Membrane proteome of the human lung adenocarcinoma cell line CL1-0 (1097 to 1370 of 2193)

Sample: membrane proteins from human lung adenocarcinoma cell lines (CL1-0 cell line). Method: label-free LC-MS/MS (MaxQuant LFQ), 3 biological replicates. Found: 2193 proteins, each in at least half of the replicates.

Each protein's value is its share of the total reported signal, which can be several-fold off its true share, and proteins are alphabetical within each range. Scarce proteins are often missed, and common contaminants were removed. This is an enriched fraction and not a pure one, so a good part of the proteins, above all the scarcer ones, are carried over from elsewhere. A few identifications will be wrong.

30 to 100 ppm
gene	protein id	protein	known location
ABCB10	Q9NRK6	ATP-binding cassette sub-family B member 10, mitochondrial	mitochondrion
ABCB8	Q9NUT2	Mitochondrial potassium channel ATP-binding subunit	mitochondrion
ABHD17B	Q5VST6	Alpha/beta hydrolase domain-containing protein 17B	cell membrane and recycling endosome membrane
ACAA1	P09110	3-ketoacyl-CoA thiolase, peroxisomal	peroxisome
ACOT9	Q9Y305	Acyl-coenzyme A thioesterase 9, mitochondrial	mitochondrion
ACSL4	O60488	Long-chain-fatty-acid--CoA ligase 4	mitochondrion and peroxisome
ACTN1	P12814	Alpha-actinin-1	cytoplasm and cytoskeleton
ADAM9	Q13443	Disintegrin and metalloproteinase domain-containing protein 9	cell membrane and secreted
ADCY3	O60266	Adenylate cyclase type 3	cell membrane and cytoplasm
ADCY6	O43306	Adenylate cyclase type 6	cell membrane and cell projection
ADCY7	P51828	Adenylate cyclase type 7	membrane
AGPAT4	Q9NRZ5	1-acyl-sn-glycerol-3-phosphate acyltransferase delta	endoplasmic reticulum
AHSA1	O95433	Activator of 90 kDa heat shock protein ATPase homolog 1	cytoplasm and cytosol
AK2	P54819	Adenylate kinase 2, mitochondrial	mitochondrion
ALDH1A1	P00352	Aldehyde dehydrogenase 1A1	cytoplasm and cytosol
ALG9	Q9H6U8	Alpha-1,2-mannosyltransferase ALG9	endoplasmic reticulum
ANXA7	P20073	Annexin A7	
AP1G1	O43747	AP-1 complex subunit gamma-1	Golgi and cytoplasmic vesicle
APH1A	Q96BI3	Gamma-secretase subunit APH-1A	endoplasmic reticulum and Golgi
APLP2	Q06481	Amyloid beta precursor like protein 2	cell membrane and nucleus
ATG9A	Q7Z3C6	Autophagy-related protein 9A	preautophagosomal structure membrane and cytoplasmic vesicle
ATIC	P31939	Bifunctional purine biosynthesis protein ATIC	cytoplasm and cytosol
ATP5PO	P48047	ATP synthase peripheral stalk subunit OSCP, mitochondrial	mitochondrion
ATRN	O75882	Attractin	cell membrane and secreted
B4GALT1	P15291	Beta-1,4-galactosyltransferase 1	Golgi and cell membrane
BCAP29	Q9UHQ4	B-cell receptor-associated protein 29	endoplasmic reticulum
BPNT2	Q9NX62	Golgi-resident adenosine 3',5'-bisphosphate 3'-phosphatase	Golgi
BRIX1	Q8TDN6	Ribosome biogenesis protein BRX1 homolog	nucleus and nucleolus
C2CD2	Q9Y426	C2 domain-containing protein 2	membrane
CAP1	Q01518	Adenylyl cyclase-associated protein 1	cell membrane
CAPZA1	P52907	F-actin-capping protein subunit alpha-1	cytoplasm and cytoskeleton
CARD19	Q96LW7	Caspase recruitment domain-containing protein 19	nucleus and endoplasmic reticulum
CCNY	Q8ND76	Cyclin-Y	cell membrane and nucleus
CCNYL1	Q8N7R7	Cyclin-Y-like protein 1	cell membrane
CCPG1	Q9ULG6	Cell cycle progression protein 1	cytoplasmic granule membrane
CD320	Q9NPF0	CD320 antigen	cell membrane
CERS4	Q9HA82	Ceramide synthase 4	endoplasmic reticulum
CHCHD6	Q9BRQ6	MICOS complex subunit MIC25	mitochondrion
CHMP6	Q96FZ7	Charged multivesicular body protein 6	endomembrane system and endosome membrane
CMTM6	Q9NX76	CKLF-like MARVEL transmembrane domain-containing protein 6	cell membrane and early endosome membrane
CNNM1	Q9NRU3	Metal transporter CNNM1	cell membrane
COA1	Q9GZY4	Cytochrome c oxidase assembly factor 1 homolog	mitochondrion
COPG1	Q9Y678	Coatomer subunit gamma-1	cytoplasm and Golgi
COQ8B	Q96D53	Atypical kinase COQ8B, mitochondrial	mitochondrion and cytoplasm
CORO1C	Q9ULV4	Coronin-1C	cell membrane and cell projection
COX14	Q96I36	Cytochrome c oxidase assembly protein COX14	mitochondrion
CTDSP1	Q9GZU7	Carboxy-terminal domain RNA polymerase II polypeptide A small phosphatase 1	nucleus
CTSA	P10619	Lysosomal protective protein	lysosome
CTSC	P53634	Dipeptidyl peptidase 1	lysosome
CTSD	P07339	Cathepsin D	lysosome and melanosome
CYP4F22	Q6NT55	Ultra-long-chain fatty acid omega-hydroxylase	endoplasmic reticulum and microsome membrane
DDX21	Q9NR30	Nucleolar RNA helicase 2	nucleus and nucleolus
DDX6	P26196	Probable ATP-dependent RNA helicase DDX6	cytoplasm and p-body
DHRS13	Q6UX07	Dehydrogenase/reductase SDR family member 13	secreted
DLD	P09622	Dihydrolipoyl dehydrogenase, mitochondrial	mitochondrion and nucleus
DNAJB12	Q9NXW2	DnaJ homolog subfamily B member 12	endoplasmic reticulum and nucleus
DNAJC25	Q9H1X3	DnaJ homolog subfamily C member 25	membrane
DOLK	Q9UPQ8	Dolichol kinase	endoplasmic reticulum
DPAGT1	Q9H3H5	UDP-N-acetylglucosamine--dolichyl-phosphate N-acetylglucosaminephosphotransferase	endoplasmic reticulum
EEF1D	P29692	Elongation factor 1-delta	nucleus
EEPD1	Q7L9B9	Endonuclease/exonuclease/phosphatase family domain-containing protein 1	
EHD1	Q9H4M9	EH domain-containing protein 1	recycling endosome membrane and early endosome membrane
EIF2AK3	Q9NZJ5	Eukaryotic translation initiation factor 2-alpha kinase 3	endoplasmic reticulum
EIF3B	P55884	Eukaryotic translation initiation factor 3 subunit B	cytoplasm and stress granule
EIF4G1	Q04637	Eukaryotic translation initiation factor 4 gamma 1	cytoplasm and nucleus
EMC6	Q9BV81	ER membrane protein complex subunit 6	endoplasmic reticulum
ENDOD1	O94919	Endonuclease domain-containing 1 protein	secreted
ERLEC1	Q96DZ1	Endoplasmic reticulum lectin 1	endoplasmic reticulum
ERO1A	Q96HE7	ERO1-like protein alpha	endoplasmic reticulum and Golgi
ERP44	Q9BS26	Endoplasmic reticulum resident protein 44	endoplasmic reticulum
ETFA	P13804	Electron transfer flavoprotein subunit alpha, mitochondrial	mitochondrion
FAM241B	Q96D05	Protein FAM241B	membrane
FBXL20	Q96IG2	F-box/LRR-repeat protein 20	cytoplasm
FCGRT	P55899	IgG receptor FcRn large subunit p51	cell membrane and endosome membrane
FITM2	Q8N6M3	Acyl-coenzyme A diphosphatase FITM2	endoplasmic reticulum
FKBP10	Q96AY3	Peptidyl-prolyl cis-trans isomerase FKBP10	endoplasmic reticulum
FKBP4	Q02790	Peptidyl-prolyl cis-trans isomerase FKBP4	cytoplasm and cytosol
FSCN1	Q16658	Fascin	cytoplasm and cytosol
FUNDC2	Q9BWH2	FUN14 domain-containing protein 2	mitochondrion and nucleus
G6PD	P11413	Glucose-6-phosphate 1-dehydrogenase	cytoplasm and cytosol
GALNT4	Q8N4A0	Polypeptide N-acetylgalactosaminyltransferase 4	Golgi
GDI2	P50395	Rab GDP dissociation inhibitor beta	cytoplasm and membrane
GGT7	Q9UJ14	Glutathione hydrolase 7	membrane
GNAI1	P63096	Guanine nucleotide-binding protein G(i) subunit alpha-1	nucleus and cytoplasm
GNAO1	P09471	Guanine nucleotide-binding protein G(o) subunit alpha	cell membrane and membrane
GOLM2	Q6P4E1	Protein GOLM2	membrane
GOSR1	O95249	Golgi SNAP receptor complex member 1	Golgi
GSTK1	Q9Y2Q3	Glutathione S-transferase kappa 1	peroxisome
GYG1	P46976	Glycogenin-1	cytoplasm and nucleus
HDLBP	Q00341	Vigilin	cytoplasm and nucleus
HS2ST1	Q7LGA3	Heparan sulfate 2-O-sulfotransferase 1	Golgi
HSPA4	P34932	Heat shock 70 kDa protein 4	cytoplasm
IDH2	P48735	Isocitrate dehydrogenase [NADP], mitochondrial	mitochondrion
IDH3A	P50213	Isocitrate dehydrogenase [NAD] subunit alpha, mitochondrial	mitochondrion
IDH3B	O43837	Isocitrate dehydrogenase [NAD] subunit beta, mitochondrial	mitochondrion
IGSF8	Q969P0	Immunoglobulin superfamily member 8	cell membrane
IMPDH2	P12268	Inosine-5'-monophosphate dehydrogenase 2	cytoplasm and nucleus
ITGB4	P16144	Integrin beta-4	cell membrane and cell junction
KDELR2	P33947	ER lumen protein-retaining receptor 2	endoplasmic reticulum and Golgi
KDSR	Q06136	3-ketodihydrosphingosine reductase	endoplasmic reticulum
KHDRBS1	Q07666	KH domain-containing, RNA-binding, signal transduction-associated protein 1	nucleus and cytoplasm
KIAA2013	Q8IYS2	Uncharacterized protein KIAA2013	membrane
LAMB2	P55268	Laminin subunit beta-2	secreted and extracellular space
LAMTOR2	Q9Y2Q5	Ragulator complex protein LAMTOR2	late endosome membrane and lysosome
LETMD1	Q6P1Q0	LETM1 domain-containing protein 1	mitochondrion and nucleus
LMNB1	P20700	Lamin-B1	nucleus
LONP1	P36776	Lon protease homolog, mitochondrial	mitochondrion
LRRC4B	Q9NT99	Leucine-rich repeat-containing protein 4B	membrane and presynaptic cell membrane
LSS	P48449	Lanosterol synthase	endoplasmic reticulum
MACF1	Q9UPN3	Microtubule-actin cross-linking factor 1, isoforms 1/2/3/4/5	cytoplasm and cytoskeleton
MAN1B1	Q9UKM7	Endoplasmic reticulum mannosyl-oligosaccharide 1,2-alpha-mannosidase	endoplasmic reticulum
MARCHF6	O60337	E3 ubiquitin-protein ligase MARCHF6	endoplasmic reticulum
MBOAT2	Q6ZWT7	Membrane-bound glycerophospholipid O-acyltransferase 2	endoplasmic reticulum
MCUR1	Q96AQ8	Mitochondrial calcium uniporter regulator 1	mitochondrion
MGRN1	O60291	E3 ubiquitin-protein ligase MGRN1	early endosome and cytoplasm
MICB	Q29980	MHC class I polypeptide-related sequence B	cell membrane
MKKS	Q9HB66	Alternative protein MKKS	
MRPL15	Q9P015	Large ribosomal subunit protein uL15m	mitochondrion
MRPL17	Q9NRX2	Large ribosomal subunit protein bL17m	mitochondrion
MRPL20	Q9BYC9	Large ribosomal subunit protein bL20m	mitochondrion
MRPL43	Q8N983	Large ribosomal subunit protein mL43	mitochondrion
MRPL51	Q4U2R6	Large ribosomal subunit protein mL51	mitochondrion
MRPS14	O60783	Small ribosomal subunit protein uS14m	mitochondrion
MRPS7	Q9Y2R9	Small ribosomal subunit protein uS7m	mitochondrion
MRS2	Q9HD23	Magnesium transporter MRS2 homolog, mitochondrial	mitochondrion
MT-ATP8	P03928	ATP synthase F(0) complex subunit 8	mitochondrion
MTHFD1	P11586	C-1-tetrahydrofolate synthase, cytoplasmic	cytoplasm
MUL1	Q969V5	Mitochondrial ubiquitin ligase activator of NFKB 1	mitochondrion and peroxisome
NAGPA	Q9UK23	N-acetylglucosamine-1-phosphodiester alpha-N-acetylglucosaminidase	Golgi
NCKAP1	Q9Y2A7	Nck-associated protein 1	cell membrane and cell projection
NDUFA10	O95299	NADH dehydrogenase [ubiquinone] 1 alpha subcomplex subunit 10, mitochondrial	mitochondrion
NDUFA6	P56556	NADH dehydrogenase [ubiquinone] 1 alpha subcomplex subunit 6	mitochondrion
NDUFAF3	Q9BU61	NADH dehydrogenase [ubiquinone] 1 alpha subcomplex assembly factor 3	nucleus and mitochondrion
NDUFS3	O75489	NADH dehydrogenase [ubiquinone] iron-sulfur protein 3, mitochondrial	mitochondrion
NIPSNAP1	Q9BPW8	Protein NipSnap homolog 1	mitochondrion
NOMO2/NOMO3	Q5JPE7	BOS complex subunit NOMO2	endoplasmic reticulum
NOP56	O00567	Nucleolar protein 56	nucleus and nucleolus
NUCB1	Q02818	Nucleobindin-1	Golgi and cytoplasm
NUP155	O75694	Nuclear pore complex protein Nup155	nucleus and nuclear pore complex
NUP93	Q8N1F7	Nuclear pore complex protein Nup93	nucleus and nuclear pore complex
OAT	P04181	Ornithine aminotransferase, mitochondrial	mitochondrion
OGDH	Q02218	2-oxoglutarate dehydrogenase complex component E1	mitochondrion and nucleus
ORMDL1	Q9P0S3	ORM1-like protein 1	endoplasmic reticulum
PACC1	Q9H813	Proton-activated chloride channel	cell membrane
PACSIN3	Q9UKS6	Protein kinase C and casein kinase substrate in neurons protein 3	cytoplasm and cell membrane
PAICS	P22234	Bifunctional phosphoribosylaminoimidazole carboxylase/phosphoribosylaminoimidazole succinocarboxamide synthetase	
PATL1	Q86TB9	Protein PAT1 homolog 1	cytoplasm and p-body
PCBP1	Q15365	Poly(rC)-binding protein 1	nucleus and cytoplasm
PDHB	P11177	Pyruvate dehydrogenase E1 component subunit beta, mitochondrial	mitochondrion
PDZD8	Q8NEN9	PDZ domain-containing protein 8	endoplasmic reticulum
PEX10	O60683	Peroxisome biogenesis factor 10	peroxisome
PEX26	Q7Z412	Peroxisome assembly protein 26	peroxisome
PFKP	Q01813	ATP-dependent 6-phosphofructokinase, platelet type	cytoplasm
PGAM1	P18669	Phosphoglycerate mutase 1	
PICALM	Q13492	Phosphatidylinositol-binding clathrin assembly protein	cell membrane and membrane
PIGG	Q5H8A4	GPI ethanolamine phosphate transferase 2, catalytic subunit	endoplasmic reticulum
PITPNB	P48739	Phosphatidylinositol transfer protein beta isoform	Golgi and endoplasmic reticulum
PKP4	Q99569	Plakophilin-4	cell junction and desmosome
PLD2	O14939	Phospholipase D2	cell membrane
PLIN2	Q99541	Perilipin-2	membrane and lipid droplet
PLPP6	Q8IY26	Polyisoprenoid diphosphate/phosphate phosphohydrolase PLPP6	endoplasmic reticulum and nucleus
PLS3	P13797	Plastin-3	cytoplasm
PLSCR1	O15162	Phospholipid scramblase 1	cell membrane and nucleus
PLXNA2	O75051	Plexin-A2	cell membrane
PODXL	O00592	Podocalyxin	apical cell membrane and cell projection
POMT1	Q9Y6A1	Protein O-mannosyl-transferase 1	endoplasmic reticulum
PPOX	P50336	Protoporphyrinogen oxidase	mitochondrion
PPP1CB/PPP1CA	P62140	Serine/threonine-protein phosphatase PP1-beta catalytic subunit	cytoplasm and nucleus
PRDX3	P30048	Thioredoxin-dependent peroxide reductase, mitochondrial	mitochondrion and cytoplasm
PRDX5	P30044	Peroxiredoxin-5, mitochondrial	mitochondrion and cytoplasm
PRDX6	P30041	Peroxiredoxin-6	cytoplasm and lysosome
PRKAG1	P54619	5'-AMP-activated protein kinase subunit gamma-1	
PRKAR2A	P13861	cAMP-dependent protein kinase type II-alpha regulatory subunit	cytoplasm and cell membrane
PRNP	P04156	Major prion protein	cell membrane and Golgi
PRPF8	Q6P2Q9	Pre-mRNA-processing-splicing factor 8	nucleus
PSENEN	Q9NZ42	Gamma-secretase subunit PEN-2	endoplasmic reticulum and Golgi
PSMC1	P62191	26S proteasome regulatory subunit 4	cytoplasm and nucleus
PSMC3	P17980	26S proteasome regulatory subunit 6A	cytoplasm and nucleus
PTGES2	Q9H7Z7	Prostaglandin E synthase 2	Golgi and cytoplasm
PTP4A1	Q93096	Protein tyrosine phosphatase type IVA 1	cell membrane and early endosome
PTPRA	P18433	Receptor-type tyrosine-protein phosphatase alpha	cell membrane and cell junction
RAB22A	Q9UL26	Ras-related protein Rab-22A	endosome membrane and cell membrane
RAB24	Q969Q5	Ras-related protein Rab-24	cytoplasm and cytosol
RAB4B	P61018	Ras-related protein Rab-4B	cell membrane and early endosome membrane
RAB6B	Q9NRW1	Ras-related protein Rab-6B	Golgi and endoplasmic reticulum
RCE1	Q9Y256	CAAX prenyl protease 2	endoplasmic reticulum
REEP4	Q9H6H4	Receptor expression-enhancing protein 4	endoplasmic reticulum
REEP5	Q00765	Receptor expression-enhancing protein 5	endoplasmic reticulum and sarcoplasmic reticulum membrane
RETREG2	Q8NC44	Reticulophagy regulator 2	endoplasmic reticulum
RHBDD2	Q6NTF9	Rhomboid domain-containing protein 2	Golgi
RHBDF2	Q6PJF5	Inactive rhomboid protein 2	endoplasmic reticulum and cell membrane
RNF170	Q96K19	E3 ubiquitin-protein ligase RNF170	endoplasmic reticulum
RP2	O75695	Protein XRP2	cell membrane and cell projection
RPS10	P46783	Small ribosomal subunit protein eS10	cytoplasm and nucleus
RPS15	P62841	Small ribosomal subunit protein uS19	cytoplasm
RPS27	P42677	Small ribosomal subunit protein eS27	cytoplasm and nucleus
RPS5	P46782	Small ribosomal subunit protein uS7	cytoplasm and nucleus
RPTOR	Q8N122	Regulatory-associated protein of mTOR	lysosome and cytoplasm
RRAGA/RRAGB	Q7L523	Ras-related GTP-binding protein A	cytoplasm and nucleus
RRAGC/RRAGD	Q9HB90	Ras-related GTP-binding protein C	cytoplasm and nucleus
RSL1D1	O76021	Ribosomal L1 domain-containing protein 1	nucleus and nucleolus
SCPEP1	Q9HB40	Retinoid-inducible serine carboxypeptidase	secreted
SDCBP	O00560	Syntenin-1	cell junction and focal adhesion
SDF2L1	Q9HCN8	Stromal cell-derived factor 2-like protein 1	endoplasmic reticulum
SELENOS	Q9BQE4	Selenoprotein S	endoplasmic reticulum and cytoplasm
SELENOT	P62341	Thioredoxin reductase-like selenoprotein T	endoplasmic reticulum
SEPTIN2	Q15019	Septin-2	cytoplasm and cytoskeleton
SFXN4	Q6P4A7	Sideroflexin-4	mitochondrion
SLC20A1	Q8WUM9	Sodium-dependent phosphate transporter 1	cell membrane
SLC23A2	Q9UGH3	Solute carrier family 23 member 2	cell membrane
SLC25A26	Q70HW3	Mitochondrial S-adenosylmethionine carrier protein	mitochondrion
SLC26A11	Q86WA9	Sodium-independent sulfate anion transporter	cell membrane and lysosome
SLC26A2	P50443	Sulfate transporter	cell membrane and apical cell membrane
SLC2A8	Q9NY64	Solute carrier family 2, facilitated glucose transporter member 8	cell membrane and cytoplasmic vesicle membrane
SLC35B2	Q8TB61	Adenosine 3'-phospho 5'-phosphosulfate transporter 1	Golgi
SLC36A1	Q7Z2H8	Proton-coupled amino acid transporter 1	cell membrane and apical cell membrane
SLC44A2	Q8IWA5	Choline transporter-like protein 2	cell membrane and mitochondrion
SLC67A1	Q96BI1	Solute carrier family 67 member A1	apical cell membrane
SLC9A7	Q96T83	Sodium/hydrogen exchanger 7	Golgi and recycling endosome membrane
SMPD4	Q9NXE4	Sphingomyelin phosphodiesterase 4	endoplasmic reticulum and Golgi
SNRNP200	O75643	U5 small nuclear ribonucleoprotein 200 kDa helicase	nucleus
SNTB2	Q13425	Beta-2-syntrophin	membrane and cytoplasmic vesicle
SPG7	Q9UQ90	Mitochondrial inner membrane m-AAA protease component paraplegin	mitochondrion
SPR	P35270	Sepiapterin reductase	cytoplasm
SRD5A3	Q9H8P0	Polyprenal reductase	endoplasmic reticulum
SREBF2	Q12772	Sterol regulatory element-binding protein 2	endoplasmic reticulum and Golgi
ST7	Q9NRC1	Suppressor of tumorigenicity 7 protein	membrane
STARD3	Q14849	StAR-related lipid transfer protein 3	late endosome membrane
STBD1	O95210	Starch-binding domain-containing protein 1	preautophagosomal structure membrane and endoplasmic reticulum
STIP1	P31948	Stress-induced-phosphoprotein 1	cytoplasm and nucleus
STX2	P32856	Syntaxin-2	membrane
SUCLA2	Q9P2R7	Succinate--CoA ligase [ADP-forming] subunit beta, mitochondrial	mitochondrion
SUN1	O94901	SUN domain-containing protein 1	nucleus
SURF1	Q15526	Surfeit locus protein 1	mitochondrion
SYNCRIP	O60506	Heterogeneous nuclear ribonucleoprotein Q	cytoplasm and microsome
TARS1	P26639	Threonine--tRNA ligase 1, cytoplasmic	cytoplasm
TBRG4	Q969Z0	FAST kinase domain-containing protein 4	mitochondrion
TIMM21	Q9BVV7	Mitochondrial import inner membrane translocase subunit Tim21	mitochondrion
TM7SF2	O76062	Delta(14)-sterol reductase TM7SF2	microsome membrane and endoplasmic reticulum
TM9SF1	O15321	Transmembrane 9 superfamily member 1	lysosome and cytoplasmic vesicle
TMEM120A	Q9BXJ8	Transmembrane protein 120A	cell membrane and nucleus
TMEM147	Q9BVK8	BOS complex subunit TMEM147	endoplasmic reticulum and nucleus
TMEM160	Q9NX00	Transmembrane protein 160	mitochondrion
TMEM181	Q9P2C4	Transmembrane protein 181	membrane
TMEM223	A0PJW6	Transmembrane protein 223	mitochondrion
TMEM237	Q96Q45	Transmembrane protein 237	membrane and cell projection
TMEM256	Q8N2U0	Transmembrane protein 256	membrane
TMEM268	Q5VZI3	Transmembrane protein 268	cell membrane
TMEM68	Q96MH6	DGAT1/2-independent enzyme synthesizing storage lipids	endoplasmic reticulum
TOR3A	Q9H497	Torsin-3A	cytoplasm and endoplasmic reticulum
TRAM2	Q15035	Translocating chain-associated membrane protein 2	membrane
TRIM59	Q8IWR1	Tripartite motif-containing protein 59	endoplasmic reticulum
TRPM7	Q96QT4	Transient receptor potential cation channel subfamily M member 7	cell membrane and cytoplasmic vesicle membrane
TSPAN15	O95858	Tetraspanin-15	cell membrane and late endosome membrane
TSPAN33	Q86UF1	Tetraspanin-33	cell membrane and cell junction
TSPAN6	O43657	Tetraspanin-6	membrane
TXNDC15	Q96J42	Thioredoxin domain-containing protein 15	cell projection and cilium membrane
UBR4	Q5T4S7	E3 ubiquitin-protein ligase UBR4	cytoplasm and cytoskeleton
ULBP3	Q9BZM4	UL16-binding protein 3	cell membrane
UMPS	P11172	Uridine 5'-monophosphate synthase	
UNC93B1	Q9H1C4	Protein unc-93 homolog B1	endoplasmic reticulum and endosome
UTRN	P46939	Utrophin	postsynaptic cell membrane and cytoplasm
VARS1	P26640	Valine--tRNA ligase	
VCL	P18206	Vinculin	cell membrane and cell junction
VTI1A	Q96AJ9	Vesicle transport through interaction with t-SNAREs homolog 1A	cytoplasmic vesicle and Golgi
YBX1/YBX3/YBX2	P67809	Y-box-binding protein 1	cytoplasm and nucleus
YES1	P07947	Tyrosine-protein kinase Yes	cell membrane and cytoplasm
YIF1A	O95070	Protein YIF1A	endoplasmic reticulum and Golgi
YIF1B	Q5BJH7	Protein YIF1B	endoplasmic reticulum and Golgi
YIPF1	Q9Y548	Protein YIPF1	Golgi and late endosome membrane
YIPF3	Q9GZM5	Protein YIPF3	cell membrane and cytoplasm
YWHAZ	P63104	14-3-3 protein zeta/delta	cytoplasm and melanosome
ZDHHC5	Q9C0B5	Palmitoyltransferase ZDHHC5	cell membrane and synapse
ZDHHC6	Q9H6R6	Palmitoyltransferase ZDHHC6	endoplasmic reticulum